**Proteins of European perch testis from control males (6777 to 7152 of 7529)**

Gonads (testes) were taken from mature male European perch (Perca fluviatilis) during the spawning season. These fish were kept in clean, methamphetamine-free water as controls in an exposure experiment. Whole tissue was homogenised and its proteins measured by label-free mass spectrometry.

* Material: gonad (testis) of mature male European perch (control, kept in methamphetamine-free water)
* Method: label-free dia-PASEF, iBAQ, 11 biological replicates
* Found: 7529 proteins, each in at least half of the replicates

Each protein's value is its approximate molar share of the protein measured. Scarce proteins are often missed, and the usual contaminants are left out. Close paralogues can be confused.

Gene or accession	Name	Share (ppm)
PFLUV_G00197260	Protein crumbs homolog 2-like	3.2
A0A484DA78	C2H2-type domain-containing protein	3.2
A0A6A5FB14	RFX-type winged-helix domain-containing protein	3.2
PFLUV_G00148790	Poly [ADP-ribose] polymerase	3.2
A0A6A5EC37	Delta-like protein	3.2
PFLUV_G00103940	Phorbol-ester/DAG-type domain-containing protein	3.1
A0A6A5EL41	C2H2-type domain-containing protein	3.1
A0A6A5ENY8	Protein transport protein sec16	3.1
EPR50_G00022720	Tower domain-containing protein	3.1
PFLUV_G00175640	AAA+ ATPase domain-containing protein	3.1
A0A6A5FN69	PPM-type phosphatase domain-containing protein	3.1
PFLUV_G00090880	RING-type domain-containing protein	3.1
PFLUV_G00236430	Tyrosine-protein kinase receptor	3.1
EPR50_G00178570	Coiled-coil SMC6 And NSE5 INteracting (CANIN) domain-containing protein	3.1
A0A484D1Z0	Sema domain-containing protein	3.1
PFLUV_G00192580	Rho-GAP domain-containing protein	3.1
A0A6A5EDU1	1-phosphatidylinositol 4,5-bisphosphate phosphodiesterase gamma	3.1
A0A6A5EYI3	BEACH domain-containing protein	3.1
A0A6A5E952	RNA helicase	3.1
A0A484CCT7	Mitogen-activated protein kinase kinase kinase	3.1
EPR50_G00192510	T-lymphoma invasion and metastasis-inducing protein 2-like	3.1
A0A484CUU8	Fibronectin type-III domain-containing protein	3.1
A0A6A5DPG9	Peptidase M12B domain-containing protein	3.1
EPR50_G00047800	Tankyrase 1-binding protein C-terminal domain-containing protein	3.1
PFLUV_G00227270	Regulating synaptic membrane exocytosis protein 1-like	3.1
A0A6A5DV09	Importin N-terminal domain-containing protein	3.1
EPR50_G00112500	Teneurin transmembrane protein 2	3.1
A0A6A5ECV0	Anion exchange protein	3.1
A0A484D0T0	Tight junction protein 3	3.1
PFLUV_G00248770	Ryanodine receptor 2	3.1
A0A6A5ELF1	Kinesin motor domain-containing protein	3.1
PFLUV_G00022480	VLIG-type G domain-containing protein	3.1
PFLUV_G00245710	Disks large-associated protein 5	3.1
PFLUV_G00158050	Beta/gamma crystallin 'Greek key' domain-containing protein	3.1
PFLUV_G00270650	Collagen alpha-1(XXVIII) chain	3.1
A0A6A5F2I9	DH domain-containing protein	3.1
PFLUV_G00277290	NACHT domain-containing protein	3.1
A0A6A5ETZ6	Tight junction protein 1a	3.1
A0A6A5EMK6	Rho GTPase activating protein 5	3.1
A0A484BYC0	Guanine nucleotide exchange factor DBS	3.1
PFLUV_G00240350	T-box domain-containing protein	3.1
PFLUV_G00043820	Collagen alpha-1(VII) chain-like	3.1
A0A6A5FGZ0	DDHD domain-containing protein	3.1
PFLUV_G00167440	Poly [ADP-ribose] polymerase	3.1
A0A6A5E0R9	Uncharacterized protein	3.1
PFLUV_G00044770	non-specific serine/threonine protein kinase	3.1
A0A484C6C2	Catenin delta-2	3.1
PFLUV_G00173160	PHD-type domain-containing protein	3.1
EPR50_G00173840	Tyrosine-protein kinase	3.1
A0A6A5EJJ5	CKK domain-containing protein	3.1
A0A484CT74	Aromatic-L-amino-acid decarboxylase	3.1
A0A484D220	SAM domain-containing protein	3.1
EPR50_G00060830	RNA helicase	3.1
A0A484CYB8	Teneurin transmembrane protein 1	3.1
EPR50_G00048110	Calcineurin-binding protein cabin-1 MEF2-binding domain-containing protein	3.1
A0A484D6G2	Protein bicaudal D homolog 2-like	3.1
A0A6A5FLW0	Ubiquitin carboxyl-terminal hydrolase	3.1
EPR50_G00144880	C2H2-type domain-containing protein	3.1
A0A484CF33	YLP motif-containing protein 1	3.1
A0A6A5E9J9	Mitogen-activated protein kinase kinase kinase kinase	3.1
A0A6A5F1M6	Tetratricopeptide repeat protein 21B	3.1
A0A484CLL1	Kinesin motor domain-containing protein	3.1
A0A6A5F025	CARMIL C-terminal domain-containing protein	3.1
A0A6A5F121	F-box domain-containing protein	3
A0A6A5FCP9	Activating signal cointegrator 1 complex subunit 3	3
A0A6A5FI25	Helicase ARIP4	3
A0A6A5E5E7	histone acetyltransferase	3
EPR50_G00135400	Calponin-homology (CH) domain-containing protein	3
EPR50_G00106450	MAP7 domain-containing protein 3	3
A0A6A5EFK4	HECT-type E3 ubiquitin transferase	3
PFLUV_G00071380	Kinesin motor domain-containing protein	3
EPR50_G00056750	non-specific serine/threonine protein kinase	3
PFLUV_G00035950	UDENN domain-containing protein	3
EPR50_G00195060	NHS-like protein 2	3
A0A484CK15	DNA 3'-5' helicase	3
EPR50_G00058770	Collagen alpha-6(VI) chain	3
A0A6A5FCX2	Cyclic nucleotide-binding domain-containing protein	3
PFLUV_G00063740	ABC transporter domain-containing protein	3
A0A484CNG3	Oxysterol-binding protein	3
PFLUV_G00007610	Phosphoinositide 3-kinase regulatory subunit 6	3
A0A6A5E3I4	Protein-tyrosine-phosphatase	3
A0A484C3S9	Discs, large (Drosophila) homolog-associated protein 2a	3
EPR50_G00204360	ATP-dependent RNA helicase	3
A0A6A5EYY9	Ras-GAP domain-containing protein	3
PFLUV_G00234670	FH2 domain-containing protein	3
A0A6A5FIZ2	EGF-like domain-containing protein	3
A0A6A5FAK8	I/LWEQ domain-containing protein	3
PFLUV_G00014480	ribonuclease H	3
EPR50_G00064620	PIPK domain-containing protein	3
A0A6A5EVJ6	Mediator complex subunit Med12 domain-containing protein	3
A0A6A5FMD6	UBA domain-containing protein	3
PFLUV_G00184470	C2H2-type domain-containing protein	3
A0A484DAH2	Histone acetyltransferase	3
A0A484C892	Dedicator of cytokinesis protein 11	3
EPR50_G00154180	PHD-type domain-containing protein	3
EPR50_G00127870	Uncharacterized protein	3
PFLUV_G00132660	Uncharacterized protein	3
A0A484CWU5	ATP-binding cassette sub-family C member 5	3
EPR50_G00073150	Uncharacterized protein	3
PFLUV_G00220840	THUMP domain-containing protein	3
EPR50_G00020150	E3 ubiquitin-protein ligase RBBP6	3
EPR50_G00171450	PDZ domain-containing protein	3
EPR50_G00050810	Trichohyalin-like	3
EPR50_G00090570	Protein kinase domain-containing protein	3
PFLUV_G00101200	Beta-1,4-N-acetylgalactosaminyltransferase	2.9
EPR50_G00216170	SMP-LTD domain-containing protein	2.9
A0A484D5R8	Arginine-glutamic acid dipeptide repeats protein	2.9
A0A484DFJ8	PR domain zinc finger protein 2	2.9
A0A484D5L1	HAT C-terminal dimerisation domain-containing protein	2.9
EPR50_G00048820	Centriolin	2.9
A0A6A5EQV5	DH domain-containing protein	2.9
PFLUV_G00260210	Cadherin-like beta sandwich domain-containing protein	2.9
A0A484C3I4	Rab-GAP TBC domain-containing protein	2.9
A0A484D1S3	Tyrosine-protein kinase	2.9
PFLUV_G00024400	FMP27/BLTP2/Hobbit GFWDK motif-containing RBG unit domain-containing protein	2.9
EPR50_G00072870	SOGA coiled-coil domain-containing protein	2.9
A0A484CMW3	PDS5 cohesin associated factor B	2.9
A0A6A5ESZ8	Ig-like domain-containing protein	2.9
PFLUV_G00265740	Bromodomain-containing protein 1	2.9
A0A484CHF5	BTB domain-containing protein	2.9
A0A6A5F5U0	Centrosomal protein of 290kDa coiled-coil region domain-containing protein	2.9
PFLUV_G00025220	Uncharacterized protein	2.9
PFLUV_G00021460	Orc1-like AAA ATPase domain-containing protein	2.9
A0A6A5EP00	C2H2-type domain-containing protein	2.9
A0A484CQA2	Rho GTPase-activating protein 21	2.9
A0A6A5DRL4	SH3 domain-containing protein	2.9
A0A6A5FER3	A-kinase anchor 110kDa C-terminal domain-containing protein	2.9
EPR50_G00227400	non-specific serine/threonine protein kinase	2.9
A0A6A5EKC6	FH1/FH2 domain-containing protein 3-like	2.9
A0A484CDG4	Peroxisome proliferator-activated receptor gamma coactivator 1-alpha	2.9
A0A6A5EZP0	FERM and PDZ domain-containing protein 3	2.9
EPR50_G00214710	TRPM SLOG domain-containing protein	2.9
A0A484C136	Myosin motor domain-containing protein	2.9
EPR50_G00161360	SAM domain-containing protein	2.9
PFLUV_G00128300	Uncharacterized protein	2.9
PFLUV_G00213720	Utrophin	2.9
EPR50_G00086070	FA complementation group I	2.9
A0A6A5F9W1	Protein ECT2	2.9
A0A484CWV1	Elongator complex protein 1	2.9
PFLUV_G00003740	Dynein heavy chain domain-containing protein 1	2.9
A0A484C5Z0	Ras-GEF domain-containing protein	2.9
EPR50_G00045630	N-acetyltransferase domain-containing protein	2.9
PFLUV_G00194360	[histone H3]-trimethyl-L-lysine(27) demethylase	2.9
EPR50_G00078140	Coiled-coil domain-containing protein 30	2.9
A0A6A5EBS9	Anoctamin	2.9
A0A6A5EB90	SH3 domain-containing protein	2.9
A0A484CW53	C2H2-type domain-containing protein	2.9
PFLUV_G00002610	WH2 domain-containing protein	2.9
A0A484CTX5	Voltage-dependent calcium channel alpha-1 subunit IQ domain-containing protein	2.9
EPR50_G00024440	Roundabout homolog 2-like	2.9
PFLUV_G00135730	Cadherin domain-containing protein	2.9
A0A6A5DQJ5	HTH La-type RNA-binding domain-containing protein	2.9
EPR50_G00178870	TSG101 and ALIX binding domain-containing protein	2.9
A0A6A5FP14	Uncharacterized protein	2.9
A0A6A5EGR9	Metalloendopeptidase	2.9
A0A484D3P6	receptor protein-tyrosine kinase	2.9
A0A484CX51	Transient receptor ion channel domain-containing protein	2.9
A0A484DB40	Methylcytosine dioxygenase TET	2.9
PFLUV_G00224310	Thrombospondin-like N-terminal domain-containing protein	2.9
EPR50_G00230820	Ankyrin repeat and sterile alpha motif domain-containing protein 1B	2.9
A0A484D364	SH3 domain-containing protein	2.9
PFLUV_G00180140	AIG1-type G domain-containing protein	2.9
EPR50_G00222750	Uncharacterized protein	2.9
PFLUV_G00211100	Bromo domain-containing protein	2.9
A0A484CIL5	Receptor protein-tyrosine kinase	2.9
A0A6A5F2B6	Cadherin domain-containing protein	2.9
A0A6A5EYQ2	Enhancer of mRNA-decapping protein 4	2.9
PFLUV_G00068540	Centriolin	2.9
A0A6A5FCW1	MYND-type domain-containing protein	2.9
A0A6A5E7F9	TOG domain-containing protein	2.9
A0A6A5EMG1	Voltage-dependent L-type calcium channel subunit alpha	2.9
PFLUV_G00064320	Inositol 1,4,5-trisphosphate receptor	2.9
A0A484CDX7	Sushi domain-containing protein	2.9
A0A6A5E8L8	non-specific serine/threonine protein kinase	2.8
EPR50_G00057340	Regulator of G-protein signaling 3	2.8
A0A484CL11	Uncharacterized protein	2.8
PFLUV_G00218050	Kinesin motor domain-containing protein	2.8
A0A484CHN9	DNA (cytosine-5)-methyltransferase	2.8
EPR50_G00022920	Nucleolar pre-ribosomal-associated protein 1	2.8
A0A6A5F7T3	[histone H3]-lysine(4) N-methyltransferase	2.8
A0A484CYP5	PDZ domain-containing protein	2.8
A0A484D9X5	Bromo domain-containing protein	2.8
A0A6A5EI15	CDK5 regulatory subunit-associated protein 3	2.8
A0A484DPC3	Ras-specific guanine nucleotide-releasing factor 1	2.8
EPR50_G00119070	VWFA domain-containing protein	2.8
PFLUV_G00210460	Tudor domain-containing protein	2.8
A0A6A5ETD8	SH3 domain-containing protein	2.8
A0A484DBT2	Collagen alpha-1(XIV) chain	2.8
EPR50_G00101620	Uncharacterized protein	2.8
EPR50_G00198090	Sperm-associated antigen 17	2.8
PFLUV_G00236150	SH3 domain-containing protein	2.8
A0A484D4A1	Myosin tail domain-containing protein	2.8
A0A6A5E403	PDZ domain-containing protein	2.8
A0A6A5ELN0	Anaphase-promoting complex subunit 4 WD40 domain-containing protein	2.8
A0A484C340	Transformation/transcription domain-associated protein	2.8
PFLUV_G00257150	SMC hinge domain-containing protein	2.8
A0A6A5FMM8	U-box domain-containing protein	2.8
A0A484C277	Phosphodiesterase	2.8
PFLUV_G00099710	FAM194 C-terminal domain-containing protein	2.8
PFLUV_G00031840	sn-1-specific diacylglycerol lipase	2.8
A0A6A5ENF2	Laminin subunit beta-2	2.8
A0A484CEC4	Ras-GAP domain-containing protein	2.8
A0A6A5FLE5	Myosin VIIAa	2.8
A0A6A5E9I0	UDENN domain-containing protein	2.8
EPR50_G00243720	BCL-6 corepressor non-ankyrin-repeat domain-containing protein	2.8
A0A6A5FKP6	Myosin motor domain-containing protein	2.8
A0A484CT53	Zinc-hook domain-containing protein	2.8
PFLUV_G00091820	Ras-GAP domain-containing protein	2.8
EPR50_G00214990	ubiquitinyl hydrolase 1	2.8
PFLUV_G00013370	Sodium channel and clathrin linker 1	2.8
A0A484CFC3	Chondroadherin-like protein	2.8
A0A6A5FSD6	non-specific serine/threonine protein kinase	2.8
EPR50_G00009780	Vacuolar protein sorting 13 homolog C	2.8
PFLUV_G00167280	Ig-like domain-containing protein	2.8
A0A484DAV8	Fibrosin-like 1	2.8
PFLUV_G00149710	F5/8 type C domain-containing protein	2.8
A0A484BYX9	Low-density lipoprotein receptor-related protein	2.8
A0A6A5EWR0	ubiquitinyl hydrolase 1	2.8
A0A484DFE0	Sulfatase N-terminal domain-containing protein	2.8
A0A6A5DXY9	C2H2-type domain-containing protein	2.8
PFLUV_G00104210	CARMIL C-terminal domain-containing protein	2.8
EPR50_G00100320	Calmodulin-binding domain-containing protein	2.8
EPR50_G00192770	Myosin tail domain-containing protein	2.8
PFLUV_G00168440	Matrin-type domain-containing protein	2.8
EPR50_G00146560	HIVEP zinc finger 1	2.8
EPR50_G00113250	Titin	2.8
PFLUV_G00073370	RNA uridylyltransferase	2.8
A0A6A5F1E3	Peptidase M12B domain-containing protein	2.8
EPR50_G00026750	Arf-GAP with Rho-GAP domain, ANK repeat and PH domain-containing protein 1	2.8
PFLUV_G00269370	B30.2/SPRY domain-containing protein	2.8
A0A484CBK8	ATP-binding cassette sub-family E member 1	2.8
A0A484DDC2	WD repeat and FYVE domain containing 3	2.8
A0A6A5F2P7	AP-3 complex subunit delta domain-containing protein	2.8
A0A6A5E300	C2H2-type domain-containing protein	2.8
A0A6A5FMW5	EMI domain-containing protein	2.8
A0A484CSI4	Integrin beta	2.8
A0A484DLR6	Multiple PDZ domain protein	2.7
A0A6A5EAI5	DNA mismatch repair protein	2.7
A0A6A5F3D0	BTB domain-containing protein	2.7
A0A6A5E4J4	Uncharacterized protein	2.7
EPR50_G00208390	Papilin	2.7
A0A484CM67	THO complex subunit 2	2.7
A0A484DLP0	Winged helix Storkhead-box1 domain-containing protein	2.7
EPR50_G00187240	Intersectin-2	2.7
A0A6A5F6C3	Fanconi anaemia group A protein N-terminal domain-containing protein	2.7
EPR50_G00215290	Telomere length regulation protein TEL2 homolog	2.7
EPR50_G00200740	PHD-type domain-containing protein	2.7
PFLUV_G00135120	Obscurin	2.7
PFLUV_G00181840	Caskin-1	2.7
A0A484CRV7	Nuclear receptor corepressor 1	2.7
A0A6A5ENA0	Rap-GAP domain-containing protein	2.7
A0A6A5DXM3	CNH domain-containing protein	2.7
A0A6A5E6A4	USP domain-containing protein	2.7
A0A6A5DVW4	receptor protein-tyrosine kinase	2.7
EPR50_G00198740	Dynein heavy chain tail domain-containing protein	2.7
A0A484DR17	Nucleolar 27S pre-rRNA processing Urb2/Npa2 C-terminal domain-containing protein	2.7
A0A6A5DQY7	RNA polymerase II-associated protein 1 C-terminal domain-containing protein	2.7
PFLUV_G00274510	G-patch domain-containing protein	2.7
A0A6A5E3A0	GOLD domain-containing protein	2.7
EPR50_G00225750	Uncharacterized protein	2.7
A0A484CJ52	Phosphodiesterase	2.7
A0A6A5E4F3	DH domain-containing protein	2.7
A0A6A5FMN0	Smr domain-containing protein	2.7
EPR50_G00194860	Matrin-type domain-containing protein	2.7
A0A484BZW9	SAM domain-containing protein	2.7
A0A484CK42	Neurabin-1	2.7
PFLUV_G00178440	Tyrosine-protein kinase	2.7
EPR50_G00179500	Collagen alpha-1(XVII) chain-like	2.7
A0A484C3V4	SEC7 domain-containing protein	2.7
PFLUV_G00256240	Mif2/CENP-C cupin domain-containing protein	2.7
A0A6A5FKC0	Zinc finger homeobox protein 3	2.7
EPR50_G00228390	B30.2/SPRY domain-containing protein	2.7
A0A484CH89	Discs, large homolog 5a (Drosophila)	2.7
A0A6A5FBJ3	RAVE complex protein Rav1 C-terminal domain-containing protein	2.7
A0A484C403	Cystathionine beta-synthase	2.7
A0A6A5F5L7	CKK domain-containing protein	2.7
PFLUV_G00175730	UBA domain-containing protein	2.7
A0A6A5EJ50	PH domain-containing protein	2.7
A0A6A5EK64	Protein kinase domain-containing protein	2.7
A0A484CXC2	Dedicator of cytokinesis protein 2	2.7
PFLUV_G00150240	Ig-like domain-containing protein	2.7
A0A484CPP6	CBS domain-containing protein	2.7
A0A484CFW2	TNRC6 PABC binding domain-containing protein	2.6
PFLUV_G00231220	EF-hand domain-containing protein	2.6
PFLUV_G00002310	Protein FAM161A	2.6
A0A6A5EYS2	ASD2 domain-containing protein	2.6
PFLUV_G00053420	Nck-associated protein 5 C-terminal domain-containing protein	2.6
A0A484DH10	Neural cell adhesion molecule 1b	2.6
A0A6A5F5G6	Kinesin-like protein KIF1A	2.6
A0A484CYM3	Phospholipid-transporting ATPase	2.6
A0A484BZ88	MIF4G domain-containing protein	2.6
EPR50_G00064200	Histone-lysine N-methyltransferase ASH1L-like	2.6
EPR50_G00228120	[histone H3]-lysine(4) N-methyltransferase	2.6
A0A6A5ED89	Rho guanine nucleotide exchange factor (GEF) 7b	2.6
EPR50_G00170090	Tyrosine-protein phosphatase non-receptor type 13	2.6
A0A6A5EY65	ATP-binding cassette, sub-family C (CFTR/MRP), member 8	2.6
A0A6A5F4M1	Fibronectin type-III domain-containing protein	2.6
A0A484C9Q7	RecF/RecN/SMC N-terminal domain-containing protein	2.6
A0A484DNU6	Uncharacterized protein	2.6
PFLUV_G00126450	Rap guanine nucleotide exchange factor 2	2.6
EPR50_G00058840	UDENN domain-containing protein	2.6
A0A484DQ21	Myosin motor domain-containing protein	2.6
A0A6A5ENF7	ubiquitinyl hydrolase 1	2.6
A0A6A5FFF5	ABC-type glutathione-S-conjugate transporter	2.6
A0A6A5E283	J domain-containing protein	2.6
A0A6A5FCY4	Membrane-associated guanylate kinase, WW and PDZ domain-containing protein 1-like	2.6
A0A484CL13	non-specific serine/threonine protein kinase	2.6
A0A6A5F2H4	non-specific serine/threonine protein kinase	2.6
A0A484C6D6	RNase NYN domain-containing protein	2.6
A0A484BYR1	MBD domain-containing protein	2.6
A0A484CM94	Ryanodine receptor 1	2.6
A0A484D4S8	Voltage-dependent calcium channel alpha-1 subunit IQ domain-containing protein	2.6
A0A6A5FH45	DNA mismatch repair protein	2.6
A0A6A5E5Y1	Uncharacterized protein	2.6
A0A484DG66	SEC7 domain-containing protein	2.6
A0A6A5E4T8	Medium-chain acyl-CoA ligase ACSF2, mitochondrial	2.6
PFLUV_G00084230	[histone H3]-lysine(36) N-trimethyltransferase	2.6
EPR50_G00236410	Bile salt export pump	2.6
A0A484CG12	Uncharacterized protein	2.6
A0A484CP23	Plectin	2.6
A0A6A5ETX7	histone acetyltransferase	2.6
EPR50_G00227840	Dynein heavy chain 5, axonemal-like	2.6
A0A6A5E5L9	GRIP domain-containing protein	2.6
EPR50_G00183960	RAD51 interacting motif domain-containing protein	2.6
A0A6A5F0P5	Cohesin subunit SA	2.6
PFLUV_G00010310	Methylcytosine dioxygenase TET	2.6
PFLUV_G00202580	BAT2 N-terminal domain-containing protein	2.6
A0A484CK83	Amine oxidase	2.5
A0A6A5EV02	PiggyBac transposable element-derived protein domain-containing protein	2.5
A0A6A5EUL4	phosphatidate phosphatase	2.5
A0A6A5FH07	P/Homo B domain-containing protein	2.5
A0A484CJ76	Ankyrin-1-like	2.5
A0A484CMU0	Rho GTPase-activating protein 23	2.5
PFLUV_G00246570	TNRC6 PABC binding domain-containing protein	2.5
A0A6A5FND6	FHA domain-containing protein	2.5
A0A6A5EBA3	Glutamate receptor	2.5
EPR50_G00203290	FHA domain-containing protein	2.5
PFLUV_G00128460	Laminin IV type A domain-containing protein	2.5
PFLUV_G00228610	KASH domain-containing protein	2.5
PFLUV_G00071060	Vacuolar protein sorting-associated protein 13A	2.5
A0A6A5EKY9	XPG-I domain-containing protein	2.5
EPR50_G00218690	Myosin XVB	2.5
A0A484C6J9	AIG1-type G domain-containing protein	2.5
A0A484CHL2	WAPL domain-containing protein	2.5
EPR50_G00144830	Glutamate receptor	2.5
A0A6A5E757	GRIP domain-containing protein	2.5
A0A484DFN3	Receptor protein-tyrosine kinase	2.5
A0A6A5ELU7	Importin N-terminal domain-containing protein	2.5
PFLUV_G00134320	Macrophage mannose receptor 1-like	2.5
EPR50_G00093600	Ciliary rootlet coiled-coil, rootletin family member 2	2.5
EPR50_G00155560	FAM83 N-terminal domain-containing protein	2.5
A0A484D2N0	Golgin subfamily A conserved domain-containing protein	2.5
PFLUV_G00105740	C-type lectin domain-containing protein	2.5
A0A6A5DMF1	Calponin-homology (CH) domain-containing protein	2.5
A0A6A5EYU7	non-specific serine/threonine protein kinase	2.5
PFLUV_G00129640	Actin interacting protein 3-like C-terminal domain-containing protein	2.5
PFLUV_G00030370	Angiotensin-converting enzyme	2.5
A0A6A5EZW9	Peptidase M12B domain-containing protein	2.5
A0A484CVY4	EGF-like domain-containing protein	2.5
PFLUV_G00070980	Kinesin motor domain-containing protein	2.5
A0A6A5F9I9	ATP-dependent RNA helicase	2.5
A0A484C9N3	Ryanodine receptor 3	2.4
PFLUV_G00178230	CKK domain-containing protein	2.4
A0A6A5DPG4	Rho GTPase-activating protein 21	2.4
EPR50_G00055560	Synphilin-1 alpha-Synuclein-binding domain-containing protein	2.4
EPR50_G00225550	Mannose receptor, C type 1a	2.4
PFLUV_G00095030	Structural maintenance of chromosomes protein	2.4
EPR50_G00191090	Uncharacterized protein	2.4
A0A6A5E9L4	Uncharacterized protein	2.4
A0A484DK18	Deleted in malignant brain tumors 1 protein	2.4
A0A484DCQ7	TOG domain-containing protein	2.4
A0A6A5E8X1	Endoribonuclease Dicer	2.4
A0A484D8U7	Glutamate receptor	2.4
A0A484DDA3	PLAC domain-containing protein	2.4
PFLUV_G00174600	FAM83 N-terminal domain-containing protein	2.4
A0A484DKG5	Adhesion G protein-coupled receptor L1-like	2.4